Caenorhabditis elegans 26S proteasome non-ATPase regulatory subunit 1 (rpn-2) [Q18115]

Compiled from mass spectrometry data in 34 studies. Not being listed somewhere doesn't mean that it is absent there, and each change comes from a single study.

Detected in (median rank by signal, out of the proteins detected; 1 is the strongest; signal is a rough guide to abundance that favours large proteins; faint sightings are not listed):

- embryo  #130 of 1900 (1 study)
- dauer larva  #240 of 3100 (1 study)
- whole animal  #310 of 4700 (4 studies, 270 to 340)
- gonad  #240 of 2500 (1 study)
- young adult  #280 of 3000 (4 studies, 210 to 720)
- larva  #310 of 3300 (1 study)
- whole body  #440 of 4900 (10 studies, middle half 330 to 560)
- germline  #220 of 720 (1 study)
- whole organism  #530 of 4100 (6 studies, 220 to 920)
- L4 larva  #610 of 3800 (2 studies, 600 to 620)
- gravid adult  #580 of 3400 (1 study)
- intestine  #460 of 2100 (1 study)
- adult worm  #540 of 2100 (1 study)
- whole worm  #540 of 1400 (1 study)

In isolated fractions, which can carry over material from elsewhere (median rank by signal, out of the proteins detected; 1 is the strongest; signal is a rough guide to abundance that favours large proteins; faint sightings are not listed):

- whole-animal lysate, insoluble fraction  #190 of 2700 (1 study)
- whole animal, insoluble fraction  #240 of 3900 (1 study)
- whole-animal lysate, soluble fraction  #480 of 4000 (1 study)
- L4 larva, mitochondria  #710 of 5900 (1 study)
- whole animal, polysomes  #680 of 2900 (1 study)

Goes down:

- soluble fraction of lysate from non-synchronized hsp-17 deletion Caenorhabditis elegans heated at 37 °C | added Sip1 vs no added chaperone | 1.5-fold (n=4)

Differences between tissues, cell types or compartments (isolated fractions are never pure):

- Caenorhabditis elegans | gonad vs intestine, single-worm tissue | 1.7-fold higher (n=6)
- Caenorhabditis elegans | gonad vs intestine, tissue pooled from five worms | 1.6-fold higher (n=4)
- Caenorhabditis elegans | gonad vs intestine | 2.1-fold higher (n=3)